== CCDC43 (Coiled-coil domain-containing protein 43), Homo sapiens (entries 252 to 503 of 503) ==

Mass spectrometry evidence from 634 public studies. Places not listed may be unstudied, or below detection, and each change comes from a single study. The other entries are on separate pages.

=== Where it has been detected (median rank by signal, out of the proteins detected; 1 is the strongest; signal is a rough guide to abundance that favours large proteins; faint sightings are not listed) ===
* Huh7 cells (Homo sapiens with Severe acute respiratory syndrome coronavirus 2) | no. 3200 of 5900 (2 studies, 2000 to 4400)
* HFFF2 cells | no. 3400 of 6700 (1 study)
* cerebral cortex | no. 3300 of 6200 (2 studies, 2600 to 3900)
* jejunal enteroids | no. 3400 of 6700 (1 study)
* Ishikawa cells | no. 3400 of 6800 (1 study)
* GAMG cells | no. 3600 of 7400 (1 study)
* mature monocyte-derived dendritic cells | no. 2600 of 3800 (1 study)
* VCaP cells | no. 3500 of 7100 (1 study)
* HFFF-TERT fibroblasts (Homo sapiens with Human betaherpesvirus 5) | no. 3700 of 7800 (1 study)
* dermal fibroblasts | no. 3200 of 5700 (4 studies, 2600 to 3800)
* right atrium | no. 3000 of 5200 (2 studies, 2800 to 3300)
* SW1463 cells | no. 3900 of 8600 (1 study)
* SEM cells | no. 3800 of 8100 (1 study)
* left ventricle | no. 3200 of 5600 (4 studies, 2900 to 3600)
* WM239A cells | no. 3600 of 7200 (1 study)
* colon organoids | no. 3700 of 7500 (1 study)
* SNU-C5 cells (Homo sapiens with Escherichia coli) | no. 4100 of 9100 (1 study)
* SK-N-SH cells (Homo sapiens with Severe acute respiratory syndrome coronavirus 2) | no. 2900 of 4600 (1 study)
* MAST109 cells | no. 4000 of 8700 (1 study)
* SNU-C5 cells | no. 3800 of 8000 (1 study)
* A549 cells (Homo sapiens with Severe acute respiratory syndrome coronavirus 2) | no. 3300 of 6000 (2 studies, 2600 to 4100)
* stem cell-derived islets | no. 3000 of 4700 (1 study)
* SW1990 cells | no. 3600 of 7000 (1 study)
* Ewing sarcoma xenograft tumors (Homo sapiens with Mus musculus) | no. 3200 of 5600 (1 study)
* UM-UC-3 cells | no. 3100 of 5200 (1 study)
* iPSC-derived macrophages | no. 3200 of 5300 (3 studies, 2100 to 4700)
* temporal cortex | no. 3000 of 4800 (2 studies, 2400 to 3600)
* OVCAR-3 cells | no. 4000 of 8700 (2 studies, 3600 to 4500)
* A375R cells | no. 3300 of 5600 (1 study)
* lung microvascular endothelial cells | no. 2900 of 4600 (1 study)
* dermal microvascular endothelial cells | no. 3600 of 6700 (2 studies, 3500 to 3600)
* ARPE-19 cells | no. 4000 of 8300 (1 study)
* H4 cells | no. 3100 of 5100 (1 study)
* colorectal tumor | no. 3900 of 8000 (2 studies, 2600 to 5300)
* iPSC-derived myoblasts | no. 3300 of 5700 (1 study)
* neural progenitor cells | no. 3800 of 7300 (3 studies, 3700 to 4300)
* MFM223 and MDA-MB-231 cells | no. 3700 of 6900 (1 study)
* substantia nigra | no. 3100 of 5000 (2 studies, 3000 to 3300)
* Huh7 cells | no. 3900 of 7600 (7 studies, 2900 to 4500)
* Huh7 cells (Homo sapiens with MERS coronavirus) | no. 3700 of 6900 (1 study)
* iPSC-derived cortical neurons | no. 3000 of 4600 (1 study)
* naive pluripotent stem cells | no. 2900 of 4300 (1 study)
* JeKo-1 cells | no. 3300 of 5500 (1 study)
* NCI-H929 cells | no. 4100 of 8500 (1 study)
* patient-derived tumoroids | no. 3600 of 6600 (1 study)
* head and neck squamous cell carcinoma tumor | no. 4300 of 9200 (1 study)
* LM3 cells | no. 3300 of 5300 (1 study)
* breast | no. 3400 of 5900 (1 study)
* A549 cells (Homo sapiens with Simian adenovirus Y25 with Severe acute respiratory syndrome coronavirus 2) | no. 3600 of 6400 (1 study)
* articular chondrocytes | no. 3800 of 7200 (1 study)
* 2-cell embryo | no. 3500 of 6100 (1 study)
* pancreatic duct-like organoids | no. 3200 of 5000 (2 studies, 2700 to 3700)
* SaOS-2 cells | no. 3800 of 7000 (1 study)
* A549-ACE2 cells (Homo sapiens with Severe acute respiratory syndrome-related coronavirus) | no. 3400 of 5700 (1 study)
* iPSC-derived dopaminergic neurons | no. 4200 of 8800 (1 study)
* bronchial epithelial cells | no. 3100 of 4600 (2 studies, 2500 to 3700)
* KURAMOCHI cells | no. 3200 of 5100 (1 study)
* IMR-90 cells | no. 3900 of 7500 (1 study)
* germinal vesicle oocytes | no. 3500 of 6000 (1 study)
* SK-N-BE(2) cells (Homo sapiens with Human alphaherpesvirus 3) | no. 3400 of 5600 (1 study)
* DAOY cells | no. 3800 of 7000 (1 study)
* SNU-387 cells | no. 3600 of 6300 (2 studies, 3000 to 4300)
* K029A cells | no. 3700 of 6600 (1 study)
* liver endothelial cells | no. 4200 of 8400 (1 study)
* midbrain organoids | no. 3700 of 6300 (1 study)
* brain endothelial cells | no. 4300 of 8500 (1 study)
* GSC456 glioblastoma stem cells | no. 3900 of 7000 (1 study)
* iPSC-derived neurons | no. 3900 of 6900 (3 studies, 3500 to 3900)
* gastric cancer cell lines | no. 4000 of 7500 (1 study)
* iPSC-derived retinal pigment epithelium | no. 4100 of 7600 (1 study)
* cardiac endothelial cells | no. 4300 of 8400 (1 study)
* KMS-34 cells | no. 3200 of 4700 (1 study)
* NCI-H292 cells | no. 3600 of 6000 (1 study)
* blood outgrowth endothelial cells | no. 4300 of 8300 (1 study)
* bone marrow plasma cells | no. 3600 of 5900 (1 study)
* U-87 MG cells | no. 4000 of 7400 (1 study)
* PNT1A cells | no. 3400 of 5300 (1 study)
* lung tumor | no. 3900 of 6800 (2 studies, 3600 to 4200)
* Burkitt lymphoma tumor | no. 3300 of 4900 (1 study)
* VL-17A cells | no. 3700 of 6100 (1 study)
* hESC-derived organoids | no. 4000 of 7200 (1 study)
* bronchial epithelial cells (Homo sapiens with Severe acute respiratory syndrome-related coronavirus) | no. 3500 of 5400 (1 study)
* Panc-1 cells | no. 4200 of 7800 (3 studies, 3300 to 4200)
* SK-MEL-2 cells | no. 3800 of 6600 (1 study)
* T2 cells | no. 3300 of 4700 (1 study)
* NCI-H2030 cells | no. 3800 of 6200 (1 study)
* BJ-5ta cells | no. 3800 of 6400 (1 study)
* TT cells | no. 4300 of 8100 (1 study)
* NT2-D1 cells | no. 3300 of 4800 (1 study)
* MelJuSo cells | no. 3900 of 6700 (1 study)
* SNU-423 cells | no. 3900 of 6600 (1 study)
* hippocampal graft (Homo sapiens with Mus musculus) | no. 4200 of 7600 (1 study)
* neural stem cells | no. 4400 of 8400 (2 studies, 4400 to 4500)
* myocardium | no. 3700 of 6000 (1 study)
* kidney endothelial cells | no. 4500 of 8500 (1 study)
* IGROV1 cells | no. 3500 of 5200 (1 study)
* jejunal mucosa | no. 3900 of 6400 (1 study)
* endothelial colony forming cells | no. 4400 of 8300 (1 study)
* mesenchymal stem cells | no. 4200 of 7500 (1 study)
* soleus muscle | no. 3700 of 5800 (1 study)
* brain microvascular endothelial cells | no. 3600 of 5300 (3 studies, 3300 to 4400)
* Hep3B2.1-7 cells | no. 4000 of 6600 (1 study)
* CD34+ hematopoietic stem/progenitor cells | no. 4100 of 7000 (1 study)
* A-498 cells | no. 4200 of 7400 (1 study)
* pericytes | no. 4000 of 6500 (1 study)
* peripheral blood leukemia cells | no. 3700 of 5700 (2 studies, 3500 to 4000)
* synovial fibroblasts | no. 3800 of 6000 (1 study)
* umbilical vein endothelial cells | no. 3700 of 5600 (2 studies, 3500 to 3900)
* SH-SY5Y cells | no. 4300 of 7500 (11 studies, middle half 3900 to 4400)
* lentoid bodies | no. 4600 of 8700 (1 study)
* bronchial epithelial cells (Homo sapiens with Severe acute respiratory syndrome coronavirus 2) | no. 3600 of 5400 (1 study)
* THP-1 macrophages (Homo sapiens with Vaccinia virus) | no. 4200 of 7200 (1 study)
* ovarian tumor | no. 4500 of 8100 (2 studies, 4100 to 4900)
* renal proximal tubular epithelial cells | no. 4300 of 7500 (1 study)
* iPSC-derived neuronal cells | no. 4400 of 7600 (1 study)
* EBC-1 cells | no. 4200 of 7100 (1 study)
* KCNR cells | no. 4700 of 8700 (1 study)
* pancreatic islets | no. 4200 of 6900 (1 study)
* white matter | no. 4200 of 6900 (1 study)
* cerebral organoids | no. 4200 of 6800 (3 studies, 2100 to 4200)
* pancreatic neuroendocrine neoplasm | no. 4200 of 7000 (1 study)
* HUVEC | no. 4700 of 8500 (3 studies, 3800 to 5000)
* RCC4 cells | no. 4100 of 6300 (1 study)
* kidney cortex | no. 4100 of 6200 (1 study)
* renal proximal tubular epithelial cells (Homo sapiens with BK polyomavirus) | no. 4500 of 7500 (1 study)
* bone marrow mesenchymal stromal cells | no. 4000 of 5800 (1 study)
* ovarian clear cell carcinoma cells | no. 4100 of 6100 (1 study)
* double-positive cells | no. 4000 of 5800 (1 study)
* iPSC-derived neural cells | no. 4800 of 8300 (1 study)
* iPSC-derived cardiomyocytes | no. 4100 of 6200 (3 studies, 3500 to 4900)
* intestinal organoid monolayers (Homo sapiens with microbial community) | no. 4200 of 6300 (1 study)
* HCCLM3 cells | no. 4000 of 5800 (1 study)
* lung adenocarcinoma cells | no. 4400 of 7100 (2 studies, 3300 to 5600)
* medulloblastoma | no. 4600 of 7700 (2 studies, 4300 to 4900)
* lung endothelial cells | no. 4900 of 8500 (1 study)
* NCI-H1568 cells | no. 4500 of 7200 (1 study)
* iPSC-derived astrocytes (Homo sapiens with JC polyomavirus) | no. 4700 of 7600 (1 study)
* mesangial cells | no. 4400 of 6800 (1 study)
* metastatic pancreatic ductal adenocarcinoma tumor | no. 4600 of 7000 (1 study)
* medulloblastoma tumor | no. 5000 of 8300 (1 study)
* colon goblet cells | no. 4500 of 6800 (1 study)
* osteoblasts | no. 4600 of 7100 (1 study)
* prefrontal cortex | no. 5100 of 8500 (1 study)
* Huh7 cells (Homo sapiens with SARS coronavirus) | no. 4500 of 6500 (1 study)
* Mast97 cells | no. 5200 of 8700 (1 study)
* CD8+ CAR-T cells | no. 4400 of 6400 (1 study)
* bone marrow mesenchymal stem cells | no. 4700 of 7100 (1 study)
* SU.86.86 cells | no. 5000 of 7900 (1 study)
* liver | no. 4800 of 7000 (3 studies, 3700 to 5400)
* skin organoid epidermis | no. 4800 of 7100 (1 study)
* osteosarcoma cells | no. 4800 of 7100 (1 study)
* giant cell tumor of bone cells | no. 4800 of 7000 (1 study)
* aortic endothelial cells | no. 5400 of 8600 (1 study)
* BT-20 cells | no. 5300 of 8100 (1 study)
* valve interstitial cells | no. 5200 of 7600 (1 study)
* LS180 cells | no. 6300 of 11000 (1 study)
* kidney tubular epithelial cells | no. 6000 of 9200 (1 study)

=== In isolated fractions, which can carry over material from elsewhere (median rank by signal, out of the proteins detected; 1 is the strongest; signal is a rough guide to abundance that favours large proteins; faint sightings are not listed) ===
* stomach, ultrafiltrate below 10 kDa | no. 400 of 1700 (1 study)
* HEK293F cells, cytoplasm | no. 1200 of 5700 (1 study)
* MDA-MB-231 cells, cytosol | no. 1100 of 4200 (1 study)

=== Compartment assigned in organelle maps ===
* cytosol | NCI-H1568 cells, NCI-H1975 cells, NCI-H2009 cells, NCI-H727 cells, SGBS adipocytes, SGBS preadipocytes, iNeurons, A549 cells

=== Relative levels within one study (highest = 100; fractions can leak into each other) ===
* haematopoietic and lymphoid cancer cell lines 100, skin cancer cell lines 77, autonomic ganglia cancer cell lines 66, large intestine cancer cell lines 60, down to upper aerodigestive tract cancer cell lines 34
* SK-MEL-3 cells 100, SK-MEL-1 cells 75, G-361 cells 73, SH-4 cells 72, down to RPMI-7951 cells 35
* COR-L24 cells 100, KYSE-270 cells 86, TT cells 52, SU.86.86 cells 32
* HEK293T cells 100, SK-N-AS cells 74, Jurkat cells 64, CAL-33 cells 44
* HEK293T cells 100, U2OS cells 62, HCT116 cells 56, RPE1 cells 47
* HepG2 cells 100, PLC/PRF/5 cells 99, HLF cells 89, HuH-6 cells 81, down to SNU-387 cells 39
* LPS141 cells 100, A431 cells 97, Jurkat cells 87, K562 cells 70, down to SK-MEL-147 cells 48
* Panc 10.05 cells 100, MIA PaCa-2 cells 84, SW1990 cells 75, AsPC-1 cells 28, down to PANC-1 cells 12
* HepG2 cells 100, PLC/PRF/5 cells 99, HLF cells 88, Huh-6 cells 81, down to SNU-387 cells 39
* SK-OV-3 cells 100, JHOC-5 cells 92, CaOV3 cells 87, NIH:OVCAR-3 cells 82, down to ES-2 cells 31
* fractions of HEK293T cells: whole 100, microsomes 58, REEP5-positive ER membrane vesicles 17

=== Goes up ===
* EBV infection (7 days) vs uninfected, in primary B cells isolated from human peripheral blood and cultured: 1.3-fold (n=3)
* EBV infection (14 days) vs uninfected, in primary B cells isolated from human peripheral blood and cultured: 1.3-fold (n=3)
* 24 h after induction vs uninduced, both DMSO vehicle, in chromatin fraction of human BLaER1 cells: 1.7-fold (n=3)
* SARS-CoV-2 infection (24 h) vs mock, in human Calu-3 cells: 1.7-fold (n=3)
* differentiation day 3 (72 h) vs proliferating myoblasts (day -1), in immortalized human KM155C25 skeletal muscle satellite cells: 1.3-fold (n=3)
* differentiation day 4 (96 h) vs proliferating myoblasts (day -1), in immortalized human KM155C25 skeletal muscle satellite cells: 1.4-fold (n=3)
* day 120 vs day 40 in hSYN1::dTomato+ neurons, in hSYN1::dTomato-positive cells FACS-sorted from telencephalic organoids grown from human H9 dual reporter stem cells: 1.5-fold (n=3)
* STAU1 knockdown vs control, in human RD embryonal rhabdomyosarcoma cells: 9.4-fold (n=3)
* miR-143 mimic vs scrambled control miRNA, in primary human retinal endothelial cells: 1.8-fold (n=4)
* 39 °C vs 37 °C in non-silencing control cells, in human U-2 OS osteosarcoma cells: 2.6-fold (n=4)
* etoposide-resistant WERI-ETOR vs parental WERI-RB1, in human WERI-RB1 retinoblastoma cells: 1.5-fold (n=5)

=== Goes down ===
* PeS-9 (4 µM, 48 h) vs DMSO vehicle, in human 22Rv1 prostate cancer cells: 2-fold (n=3)
* PRDX6 knockdown vs control siRNA, in human A549 lung carcinoma cells: quantified only in Control (n=3)
* WEHI-092 (10 µM, 6 h) vs DMSO, in human DLD-1 colorectal cancer cells: 1.6-fold (n=5)
* WEHI-092 (6 h) vs DMSO, in human DLD-1 colorectal adenocarcinoma cells: 1.6-fold (n=5)
* embryoid bodies vs iPSCs, in embryoid bodies differentiated from human hi12 iPSCs vs human hi12 induced pluripotent stem cells: 1.3-fold (n=3)
* neoplastic parenchyma vs histologically healthy acinar parenchyma, in microdissected parenchymal regions of pancreas from pancreatic ductal adenocarcinoma patients: 5.7-fold (n=9)
* Alzheimer's disease (Braak 4-6) vs non-demented controls (Braak 0-3), in frontal cortex tissue homogenates from human donors: 1.5-fold (n=30)
* cerebral amyloid angiopathy vs non-demented controls (Braak 0-3), in frontal cortex tissue homogenates from human donors: 1.5-fold (n=5)
* YRDC knockdown vs control knockdown, both in high threonine medium, in human GSC456 glioblastoma stem cells: 1.4-fold (n=4)
* TGFB1 (10 ng/mL, 48 h) vs untreated, in human HCCLM3 hepatocellular carcinoma cells: 1.6-fold (n=3)
* MG132 vs DMSO in cysteine-free medium, in human HEK293T cells: 1.6-fold (n=4)
* simvastatin (25 µM, 48 h) vs vehicle control, in human HepG2 cells: 2.2-fold (n=3, technical repeats)
* Torin2 (24 h) vs DMSO, in human HMC3 microglial cells: 1.5-fold (n=3)
* day 6 vs day 0 of neuronal differentiation, in H9 human embryonic stem cells differentiating into induced neurons by NGN2 induction: 1.3-fold (n=2)
* day 8 vs day 0 of neuronal differentiation, in H9 human embryonic stem cells differentiating into induced neurons by NGN2 induction: 1.3-fold (n=2)
* day 10 vs day 0 of neuronal differentiation, in H9 human embryonic stem cells differentiating into induced neurons by NGN2 induction: 1.5-fold (n=2)
* day 12 vs day 0 of neuronal differentiation, in H9 human embryonic stem cells differentiating into induced neurons by NGN2 induction: 1.3-fold (n=2)
* day 14 of neuronal induction vs undifferentiated iPSCs, in human iPSC-derived cells carrying doxycycline-inducible NGN2, cultured feeder-free: 1.7-fold (n=3)
* JC polyomavirus infection (day 21) vs mock infection, in small extracellular vesicles from the supernatant of human iPSC-derived astrocytes: 1.6-fold (n=4)
* day 60 vs day 5 of maturation, cTnC D65A mutant, in human iPSC-derived cardiomyocytes: 9-fold (n=3)
* day 21 of neuronal differentiation vs undifferentiated iPSCs, in human KOLF2.1J iPSCs differentiated into neurons in culture: 2-fold (n=5)
* HSV-1 (MOI 0.1, 5 days) vs mock infection, in human iPSC-derived (KOLF2.1J) neurons differentiated for 21 days: 2.5-fold (n=3)
* HSV-1 (MOI 1, 5 days) vs mock infection, in human iPSC-derived (KOLF2.1J) neurons differentiated for 21 days: 3.3-fold (n=3)
* HSV-1 (MOI 5, 5 days) vs mock infection, in human iPSC-derived (KOLF2.1J) neurons differentiated for 21 days: 2.8-fold (n=3)
* day 7 of differentiation vs day 0 iPSCs, in human Ff-I01 iPSCs differentiated into hepatocyte-like cells in 2D culture: 1.7-fold (n=3)
* day 9 of differentiation vs day 0 iPSCs, in human Ff-I01 iPSCs differentiated into hepatocyte-like cells in 2D culture: 1.9-fold (n=3)
* day 11 of differentiation vs day 0 iPSCs, in human Ff-I01 iPSCs differentiated into hepatocyte-like cells in 2D culture: 2.3-fold (n=3)
* day 13 of differentiation vs day 0 iPSCs, in human Ff-I01 iPSCs differentiated into hepatocyte-like cells in 2D culture: 2.7-fold (n=3); this study has 2 more such comparisons
* chronic BRAF-inhibitor resistant vs parental, both DMSO-treated, in human K029A melanoma cells: 2.6-fold (n=3)
* imatinib-resistant ImR vs parental K562, both drug-free, in human K562 chronic myeloid leukemia cells and their imatinib-resistant derivative ImR: 1.7-fold (n=4)
* LNCaP prostate cancer cells vs benign RWPE-1 cells, both in MEM, in human LNCaP prostate cancer cells vs human RWPE-1 benign prostate epithelial cells: 1.7-fold (n=3)
* co-culture with neural progenitor cells vs spheroids alone, in human MCF-7 breast cancer cells FACS-sorted from 3D spheroids: 1.8-fold (n=4)
* long-term estrogen deprivation vs parental regular medium, in human MCF7 breast cancer cells: 1.5-fold (n=3)
* FT709 (10 µM, 24 h) vs DMSO, in human MDA-MB-231 breast cancer cells: 1.5-fold (n=4)
* JPH203 vs untreated, in human MIA PaCa-2 pancreatic cancer cells: 1.3-fold (n=3)
* FT709 (10 µM, 24 h) vs DMSO, in human MiaPaCa-2 pancreatic cancer cells: 1.8-fold (n=6)
* WEHI-092 (10 µM, 24 h) vs DMSO, in human MiaPaCa-2 pancreatic cancer cells: 1.6-fold (n=5)
* 100 nM crenolanib vs DMSO control, in human MOLM-14 acute myeloid leukemia cells: 1.6-fold (n=3)
* 5 uM brequinar (24 h) vs DMSO, in human PaTu-8902 pancreatic cancer cells: 1.4-fold (n=3)
* 500 nM brequinar (7 days) vs DMSO, in human PaTu-8902 pancreatic cancer cells: 1.3-fold (n=3)
* long-term zinc treatment vs untreated, in human PC-3 prostate cancer cells: 1.6-fold (n=3)
* palbociclib 6 days vs 2 days, in human RPE1 cells arrested in G1 with palbociclib: 1.3-fold (n=3)
* 2 days after wounding vs 1 day after wounding, in full-thickness skin biopsies from leg wounds of healthy older adults: 1.6-fold (n=14)
* 7 days after wounding vs 1 day after wounding, in full-thickness skin biopsies from leg wounds of healthy older adults: 1.7-fold (n=14)
* PMA-differentiated M0 macrophages vs undifferentiated THP-1 monocytes, in PMA-differentiated human THP-1 macrophages vs human THP-1 cells: 1.6-fold (n=3)
* TBXT-inhibiting DARPin D4 vs control DARPin E3_5, both with non-targeting sgRNA, in human UM-Chor1 chordoma cells expressing Cas9: 2.6-fold (n=3)
* TBXT-inhibiting DARPin D4 vs control DARPin E3_5, both with IGFBP3 knockout, in human UM-Chor1 chordoma cells expressing Cas9: 2.3-fold (n=3)
* reconditioning with whole blood vs decellularized, in tissue-engineered human veins: 1.4-fold (n=15)

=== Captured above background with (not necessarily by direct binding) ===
* BirA*-FLAG-HDLBP induced (doxycycline) vs uninduced, both with biotin, in streptavidin pull-downs of biotinylated proteins from human HEK293 Flp-In T-REx cells carrying BirA*-FLAG-HDLBP: quantified only in HDLBP BioID (n=2)
* TurboID-TTC5 pull-down vs untagged cells, both DMSO, in streptavidin pull-downs of biotinylated proteins from human Flp-In T-REx HEK293 cells: 2.4-fold (n=2)
* TurboID-RNF10 (24 h) pull-down vs TurboID-eGFP (6 h induction) pull-down, in streptavidin pull-downs of biotinylated proteins from human HEK293 Flp-In cells expressing TurboID-RNF10 vs streptavidin pull-downs of biotinylated proteins from human HEK293 Flp-In cells expressing TurboID-eGFP: 3.1-fold (n=3)
* APEX2-HspB2 with equimolar HspB3 vs APEX2-NLS control, in streptavidin pull-downs of biotinylated proteins from human HEK293T cells: 5.1-fold (n=2)
* TurboID::SQSTM1 pull-down vs TurboID alone, in streptavidin pull-downs of biotinylated proteins from human HEK-293T cells transduced with lentiviral constructs: 4.2-fold (n=4)
* Flag-Tet2CD pull-down vs empty vector pull-down, in anti-FLAG pull-downs from human SW620 colon cancer cells: quantified only in SW620 Tet2CD (n=3, technical repeats)

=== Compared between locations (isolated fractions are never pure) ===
* nucleus vs cytosol, resting cells, in Homo sapiens CD4+ T cells: 5.6-fold lower (n=3)
* membrane/organelle fraction vs cytosol, resting cells, in Homo sapiens CD4+ T cells: 3.1-fold lower (n=3)
* nuclear fraction vs cytoplasmic fraction, in Homo sapiens HEK293F cells: quantified only in cytoplasm input (n=4)
* microsomes vs cell lysate, in human HEK293T cells expressing cleavable epitope-tagged REEP5: 1.9-fold lower (n=3)
* HepG2 cells vs PH5CH hepatocytes, in Homo sapiens: 1.7-fold higher (n=3)
* Huh-7 Lunet hepatoma cells vs HEK293 cells, in Homo sapiens: quantified only in HEK293 (n=4)
* KURAMOCHI vs NIHOVCAR3 cells, in Homo sapiens: 1.5-fold lower (n=6)
* KURAMOCHI vs CAOV3 cells, in Homo sapiens: 1.6-fold lower (n=6)
* nucleus vs whole cell input, in human neural stem cells: 1.6-fold lower (n=4)
* nucleus vs cytosol, in human neural stem cells: 1.7-fold lower (n=4)
* RKO cells vs iPSCs, in Homo sapiens: 1.5-fold higher (n=3)

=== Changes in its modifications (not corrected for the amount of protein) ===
* S151 phosphorylation (Q96MW1): 2 µM rosiglitazone vs solvent control, in differentiated human SGBS adipocytes at day 12: 2.9-fold higher (n=4)
* S188 phosphorylation (Q96MW1): USP7 inhibitor (2 h) vs untreated, in human retinal pigment epithelial cells: 1.6-fold higher (n=3)
* S188 phosphorylation (Q96MW1): USP7 inhibitor (4 h) vs untreated, in human retinal pigment epithelial cells: 1.9-fold higher (n=2)
* S188 phosphorylation (Q96MW1): okadaic acid vs untreated, in human retinal pigment epithelial cells: 2.1-fold higher (n=3)